## Chlorocebus sabaeus PPIA – Peptidyl-prolyl cis-trans isomerase

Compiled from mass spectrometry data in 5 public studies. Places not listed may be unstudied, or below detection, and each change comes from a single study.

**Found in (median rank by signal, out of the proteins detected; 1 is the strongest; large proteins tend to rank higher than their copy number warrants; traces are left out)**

COS-7 cells | no. 35 of 7900 (1 study)
Vero E6 cells (Chlorocebus sabaeus with Severe acute respiratory syndrome coronavirus 2) | no. 46 of 2900 (4 studies, 16 to 110)
Vero E6 cells | no. 240 of 5100 (2 studies, 12 to 480)